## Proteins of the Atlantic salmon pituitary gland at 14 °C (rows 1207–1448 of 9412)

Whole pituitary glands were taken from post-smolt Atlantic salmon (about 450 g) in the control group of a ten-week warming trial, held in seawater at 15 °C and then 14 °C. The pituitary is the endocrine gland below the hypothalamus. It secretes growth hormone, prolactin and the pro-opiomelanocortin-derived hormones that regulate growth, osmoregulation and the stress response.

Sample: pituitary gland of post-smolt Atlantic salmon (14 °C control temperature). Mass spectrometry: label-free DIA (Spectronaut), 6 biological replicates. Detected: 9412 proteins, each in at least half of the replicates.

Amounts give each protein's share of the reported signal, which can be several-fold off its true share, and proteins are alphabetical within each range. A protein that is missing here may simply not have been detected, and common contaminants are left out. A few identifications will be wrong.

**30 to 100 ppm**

| Gene | Description |
| --- | --- |
| aaas | Aladin |
| adar | Double-stranded RNA-specific adenosine deaminase |
| ap3b1 | AP-3 complex subunit beta |
| ap3b2 | AP-3 complex subunit beta-2 isoform X1 |
| API5 | Apoptosis inhibitor 5 |
| apip | Methylthioribulose-1-phosphate dehydratase |
| arcn1 | Coatomer subunit delta |
| arfp1 | Arfaptin-1 isoform X1 |
| ARP5L | Actin-related protein 2/3 complex subunit 5 |
| ASNS | Asparagine synthetase [glutamine-hydrolyzing] |
| atp8a1 | Phospholipid-transporting ATPase |
| ATPK | ATP synthase subunit f, mitochondrial |
| bin1 | Myc box-dependent-interacting protein 1 isoform X1 |
| calub | Calumenin-B |
| CAPZB | F-actin-capping protein subunit beta |
| casp3 | Caspase 3B |
| CC50A | Cell cycle control protein |
| CHM1B | Charged multivesicular body protein 1b |
| Chmp2a | Charged multivesicular body protein 2a |
| cor1c | Coronin |
| CX6A1 | Cytochrome c oxidase subunit |
| dcps | m7GpppX diphosphatase |
| ddx46 | RNA helicase |
| DHCA | carbonyl reductase (NADPH) |
| dhx9 | RNA helicase |
| DTYMK | dTMP kinase |
| EHD4 | EH domain-containing protein 4 |
| eif3h | Eukaryotic translation initiation factor 3 subunit H |
| EPD | Ependymin |
| eppk1 | epiplakin |
| ETFA | Electron transfer flavoprotein subunit alpha |
| fam192a | Protein FAM192A isoform X1 |
| FEL | Fish-egg lectin |
| fto | Alpha-ketoglutarate-dependent dioxygenase FTO |
| gdi2 | Rab GDP dissociation inhibitor |
| GDIR | Rho GDP-dissociation inhibitor 1 |
| gh | Somatotropin |
| glo1 | Lactoylglutathione lyase |
| GMDS | GDP-mannose 4,6-dehydratase |
| gsr | Glutathione reductase |
| gss | Glutathione synthetase |
| HMGT | High mobility group-T protein |
| hprt1 | Hypoxanthine phosphoribosyltransferase |
| IF2B | Eukaryotic translation initiation factor 2 subunit 2 |
| IF5 | Eukaryotic translation initiation factor 5 |
| IF6 | Eukaryotic translation initiation factor 6 |
| KBL | 2-amino-3-ketobutyrate coenzyme A ligase, mitochondrial |
| KPRA | Phosphoribosyl pyrophosphate synthetase-associated protein 1 |
| lman1 | Protein ERGIC-53 isoform X1 |
| LOC100196681 | Far upstream element-binding protein 3 isoform X1 |
| LOC100286406 | Collagen alpha-1(I) chain |
| LOC100380636 | 5'-3' exoribonuclease |
| LOC100380848 | Serine/threonine-protein phosphatase |
| LOC101448018 | Eukaryotic translation initiation factor 5A |
| LOC106560288 | Plasminogen activator inhibitor 1 RNA-binding protein-like isoform X1 |
| LOC106560588 | Histidine-rich glycoprotein-like |
| LOC106560703 | Nucleosome assembly protein 1-like 4 isoform X1 |
| LOC106560745 | Mannose-6-phosphate isomerase |
| LOC106560878 | Protein transport protein Sec31A-like |
| LOC106561659 | CUGBP Elav-like family member 2 isoform X1 |
| LOC106562057 | B-cadherin-like |
| LOC106562356 | Importin-7-like |
| LOC106563647 | Transcriptional activator protein Pur-alpha-like |
| LOC106564662 | BUB3-interacting and GLEBS motif-containing protein ZNF207-like isoform X1 |
| LOC106564790 | Son of sevenless homolog 1-like isoform X1 |
| LOC106565430 | Gelsolin |
| LOC106566333 | Uncharacterized protein LOC106566333 |
| LOC106566652 | RNA-binding protein 39-like isoform X1 |
| LOC106566662 | Sarcolemmal membrane-associated protein-like isoform X1 |
| LOC106567354 | serine--tRNA ligase |
| LOC106568726 | Plasminogen activator inhibitor 1 RNA-binding protein-like isoform X2 |
| LOC106568956 | Dipeptidyl peptidase 9-like isoform X1 |
| LOC106569142 | oxoglutarate dehydrogenase (succinyl-transferring) |
| LOC106569255 | Uroporphyrinogen decarboxylase |
| LOC106569442 | Zinc-binding protein A33-like |
| LOC106569969 | Flotillin |
| LOC106570163 | Vesicle-associated membrane protein 2-like |
| LOC106570375 | Serine/arginine-rich splicing factor 10-like isoform X1 |
| LOC106570648 | Serine/arginine-rich splicing factor 4-like |
| LOC106570705 | Hippocalcin-like protein 4 |
| LOC106571950 | Glycerol-3-phosphate dehydrogenase |
| LOC106572089 | Minor histocompatibility antigen H13-like isoform X1 |
| LOC106572187 | Tyrosine-protein phosphatase non-receptor type |
| LOC106572208 | Nuclease-sensitive element-binding protein 1-like isoform X1 |
| LOC106572696 | Prostaglandin E synthase 3-like isoform X1 |
| LOC106572714 | Structural maintenance of chromosomes protein |
| LOC106572918 | Host cell factor 1-like isoform X1 |
| LOC106572971 | Ubiquitin-like modifier-activating enzyme 1 |
| LOC106573070 | Phosphate carrier protein, mitochondrial |
| LOC106573225 | Spondin-1 |
| LOC106573416 | selenide, water dikinase |
| LOC106573538 | Uncharacterized protein LOC106573538 |
| LOC106574835 | Uncharacterized protein LOC106574835 |
| LOC106575437 | Nardilysin-like |
| LOC106575500 | RNA helicase |
| LOC106575725 | NADH-ubiquinone oxidoreductase 75 kDa subunit, mitochondrial |
| LOC106576795 | Insulin-degrading enzyme isoform X1 |
| LOC106576878 | Erlin-1 |
| LOC106577324 | Actin-related protein 2-A-like isoform X1 |
| LOC106577507 | calcium/calmodulin-dependent protein kinase |
| LOC106579217 | H1 histone family, member 0 like 1 |
| LOC106579285 | Cytosolic non-specific dipeptidase-like |
| LOC106580118 | Serine/threonine-protein kinase Chk2-like isoform X1 |
| LOC106580783 | Adapter molecule crk-like |
| LOC106580806 | Limbic system-associated membrane protein-like isoform X1 |
| LOC106580921 | Alpha-2-macroglobulin-like |
| LOC106581456 | GMP synthase (glutamine-hydrolyzing) |
| LOC106581816 | Uncharacterized protein C7orf57 homolog isoform X1 |
| LOC106582488 | ES1 protein homolog, mitochondrial-like |
| LOC106582630 | Cytochrome c1, heme protein, mitochondrial-like |
| LOC106582677 | Electron transfer flavoprotein subunit beta |
| LOC106582679 | RNA helicase |
| LOC106583055 | AMP deaminase |
| LOC106583605 | Keratin, type II cytoskeletal 8-like |
| LOC106583677 | Phospholipid transfer protein-like |
| LOC106584362 | Phosphatase and actin regulator 4 |
| LOC106584406 | Guanine nucleotide-binding protein subunit alpha-11-like isoform X1 |
| LOC106584661 | Sorting and assembly machinery component 50 homolog A isoform X1 |
| LOC106584722 | COP9 signalosome complex subunit 2-like isoform X1 |
| LOC106584897 | calcium/calmodulin-dependent protein kinase |
| LOC106585458 | SWI/SNF-related matrix-associated actin-dependent regulator of chromatin subfamily B member 1 |
| LOC106585487 | Cytochrome c oxidase subunit |
| LOC106585520 | Nuclear receptor corepressor 2-like |
| LOC106585558 | Serine/threonine-protein phosphatase 2A 55 kDa regulatory subunit B |
| LOC106586372 | Splicing factor 3B subunit 1 isoform X1 |
| LOC106586788 | Amine oxidase |
| LOC106586961 | X-ray repair cross-complementing protein 5 |
| LOC106587673 | Unconventional myosin-Va-like |
| LOC106587747 | Microtubule-associated protein 1A-like |
| LOC106588218 | Casein kinase II subunit beta |
| LOC106588334 | Acidic leucine-rich nuclear phosphoprotein 32 family member |
| LOC106589130 | Protein LYRIC-like isoform X1 |
| LOC106589412 | Protein transport protein Sec24C-like isoform X1 |
| LOC106589896 | Nuclear protein localization protein 4 homolog isoform X1 |
| LOC106589959 | Calpain-2 catalytic subunit-like |
| LOC106590026 | Ras-related protein Rab-18-like |
| LOC106590111 | Disks large-associated protein 1-like isoform X1 |
| LOC106590560 | Protein disulfide-isomerase A4 |
| LOC106591291 | Deoxynucleoside triphosphate triphosphohydrolase SAMHD1 |
| LOC106591799 | Microtubule-associated protein RP/EB family member 3-like |
| LOC106593828 | Translocation protein SEC63 homolog isoform X1 |
| LOC106594347 | UDP-glucose 6-dehydrogenase-like |
| LOC106594851 | Vacuolar protein-sorting-associated protein 36-like |
| LOC106596253 | Enoyl-CoA delta isomerase 1, mitochondrial-like isoform X1 |
| LOC106598959 | 14-3-3 protein beta/alpha-like |
| LOC106599166 | Aspartyl/asparaginyl beta-hydroxylase-like isoform X1 |
| LOC106600278 | Apoptotic chromatin condensation inducer in the nucleus-like |
| LOC106600402 | Peroxiredoxin-1-like |
| LOC106600599 | Kinesin-like protein |
| LOC106600683 | ribose-5-phosphate isomerase |
| LOC106601199 | Myosin-10-like isoform X1 |
| LOC106601798 | Neuronal-specific septin-3-like isoform X3 |
| LOC106601855 | RNA-binding protein with serine-rich domain 1-like isoform X2 |
| LOC106601960 | Rho GDP-dissociation inhibitor 2-like |
| LOC106602664 | NAD(P)(+)--arginine ADP-ribosyltransferase |
| LOC106602948 | High mobility group protein B3-like isoform X1 |
| LOC106603161 | 4F2 cell-surface antigen heavy chain-like |
| LOC106603640 | Neural cell adhesion molecule 1-like isoform X1 |
| LOC106603853 | Heat shock 70 kDa protein 4-like |
| LOC106603897 | Ribonucloprotein |
| LOC106604382 | Pre-mRNA-processing factor 39-like isoform X1 |
| LOC106604541 | SEC23-interacting protein-like isoform X1 |
| LOC106604549 | Protein farnesyltransferase/geranylgeranyltransferase type-1 subunit alpha-like isoform X1 |
| LOC106606123 | Collagen alpha-1(XIV) chain-like |
| LOC106606432 | Metalloproteinase inhibitor 2-like |
| LOC106606732 | Cytochrome b-c1 complex subunit 2, mitochondrial-like |
| LOC106606967 | Rho GDP-dissociation inhibitor 1-like isoform X2 |
| LOC106607023 | Mucin-17-like isoform X1 |
| LOC106607122 | Polymerase delta-interacting protein 3-like |
| LOC106607309 | Bryoporin isoform X1 |
| LOC106607494 | Insulin-like growth factor 2 mRNA-binding protein 1 isoform X1 |
| LOC106607585 | Ezrin-like |
| LOC106607719 | Phytanoyl-CoA hydroxylase-interacting protein-like isoform X1 |
| LOC106608082 | peptidylprolyl isomerase |
| LOC106608472 | Testican-2-like isoform X1 |
| LOC106608971 | Nucleolar protein 10 |
| LOC106609207 | Nicotinamide phosphoribosyltransferase |
| LOC106609344 | Aconitate hydratase, mitochondrial |
| LOC106609359 | Gelsolin |
| LOC106609716 | Zinc finger protein 624-like |
| LOC106609905 | Calcium-transporting ATPase |
| LOC106609944 | Oxysterol-binding protein |
| LOC106610489 | Catenin delta-1-like |
| LOC106610806 | UDP-glucose 4-epimerase |
| LOC106611231 | Protein transport protein SEC23 |
| LOC106611702 | Pre-mRNA-processing factor 19 |
| LOC106611715 | Transmembrane protein 35-like |
| LOC106612467 | Phosphodiesterase |
| LOC106612540 | Alpha-2-macroglobulin-like isoform X1 |
| LOC106612802 | 14-3-3 protein gamma-2-like |
| LOC106613061 | ES1 protein homolog, mitochondrial-like |
| LOC106613347 | ryanodine receptor 1-like |
| LOC106613806 | AP-3 complex subunit delta-1-like isoform X1 |
| LSM7 | LSM7 homolog, U6 small nuclear RNA associated |
| macd1 | MACRO domain-containing protein 1 isoform X1 |
| mcp | Membrane cofactor protein isoform X1 |
| MEPD | Thimet oligopeptidase |
| mt-atp8 | ATP synthase F(0) complex subunit 8 |
| mut | Methylmalonyl-CoA mutase, mitochondrial |
| ndufs4 | NADH dehydrogenase [ubiquinone] iron-sulfur protein 4, mitochondrial |
| park7 | protein deglycase |
| pgrmc2 | Membrane-associated progesterone receptor component 2 |
| PHS | 4a-hydroxytetrahydrobiopterin dehydratase |
| pithd1 | PITH domain-containing protein 1 |
| ppid | Peptidyl-prolyl cis-trans isomerase D-like |
| PRAF3 | PRA1 family protein |
| PROF2 | Profilin |
| prxl2b | Prostamide/prostaglandin F synthase |
| PSA7 | Proteasome subunit alpha type |
| PSD8 | 26S proteasome non-ATPase regulatory subunit 8 |
| psmd5 | 26S proteasome non-ATPase regulatory subunit 5 |
| psmd6 | 26S proteasome non-ATPase regulatory subunit 6 |
| RAP1B | small monomeric GTPase |
| rask | GTPase KRas isoform X1 |
| rbm45 | RNA-binding protein 45 |
| rbm8a | RNA-binding protein 8A |
| rig | 40S ribosomal protein S15 |
| RL35 | 60S ribosomal protein L35 |
| RL37A | 60S ribosomal protein L37a |
| rrbp1 | Ribosome-binding protein 1 isoform X1 |
| RS21 | 40S ribosomal protein S21 |
| rsu1 | Ras suppressor protein 1 isoform X1 |
| RTN4 | Reticulon |
| S10A1 | Protein S100 |
| SAE2 | SUMO-activating enzyme subunit 2 |
| sdha | Succinate dehydrogenase [ubiquinone] flavoprotein subunit, mitochondrial |
| sec13 | Protein SEC13 homolog isoform X1 |
| SF3A3 | Splicing factor 3A subunit 3 |
| smg1 | non-specific serine/threonine protein kinase |
| SPCS1 | Signal peptidase complex subunit 1 |
| SPCS2 | Signal peptidase complex subunit 2 |
| SPCS3 | Signal peptidase complex subunit 3 |
| spsy | Spermine synthase isoform X1 |
| TKT | Transketolase |
| TPMT | thiopurine S-methyltransferase |
| tpp2 | Tripeptidyl-peptidase 2 |
| txnl1 | Thioredoxin-like 1 |
| TYPH | Thymidine phosphorylase |
| ube2l3 | Ubiquitin-conjugating enzyme E2 L3 |
| ufm1 | Ubiquitin-fold modifier 1 |
| VPS29 | Vacuolar protein sorting-associated protein 29 |
| Y3374 | Methyltransferase DDB_G0268948 |